**Sulfate/thiosulfate import ATP-binding protein CysA (cysA), Pseudomonas putida [Q88CL2]**

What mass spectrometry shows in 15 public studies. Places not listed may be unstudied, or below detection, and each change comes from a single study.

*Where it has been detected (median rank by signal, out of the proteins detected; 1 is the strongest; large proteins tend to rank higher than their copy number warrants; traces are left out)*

- cultured cells; no. 990 of 2000 (14 studies, middle half 900 to 1100)

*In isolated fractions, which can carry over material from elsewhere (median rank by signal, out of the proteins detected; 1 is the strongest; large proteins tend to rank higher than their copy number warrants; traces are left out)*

- cultured cells, membranes; no. 560 of 2400 (1 study)

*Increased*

- high sugar mixture vs glucose minimal medium, evolved strain LSM1, in cells of engineered Pseudomonas putida KT2440 strains: 1.5-fold (n=4)
- 0.2 mM NaF vs no NaF in crcB deletion, in Pseudomonas putida KT2440 cells in early exponential growth: 1.6-fold (n=3)

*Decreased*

- fleQ deletion vs parent strain, in engineered Pseudomonas putida KT2440 strain 2162 cells: 2.1-fold (n=4)
- gacA deletion vs parent strain, in engineered Pseudomonas putida KT2440 strain 2162 cells: 2.2-fold (n=4)
- p-coumarate added to D-alanine and L-malate vs D-alanine and L-malate alone, in engineered Pseudomonas putida KT2440 strain grown in M9 minimal medium: 1.5-fold (n=3)
- isoprenol vs no isoprenol, in Pseudomonas putida KT2440 strain HGL0496 cultured in M9 glucose medium: 1.9-fold (n=3)
- isoprenol vs no isoprenol, in Pseudomonas putida KT2440 strain HGL0500 cultured in M9 glucose medium: 1.9-fold (n=3)
- isoprenol vs no isoprenol, in Pseudomonas putida KT2440 strain HGL0638 cultured in M9 glucose medium: 3.6-fold (n=3)
- isoprenol vs no isoprenol, in Pseudomonas putida KT2440 strain HGL0640 cultured in M9 glucose medium: 2.1-fold (n=3)
- 48 h vs 8 h in deepwell plates, in Pseudomonas putida KT2440 engineered strain 2595: 1.7-fold (n=3)
- CRISPRi PP_0368+PP_0528+PP_0812 vs control strain, in Pseudomonas putida KT2440 CRISPRi strains engineered for isoprenol production: 1.7-fold (n=3)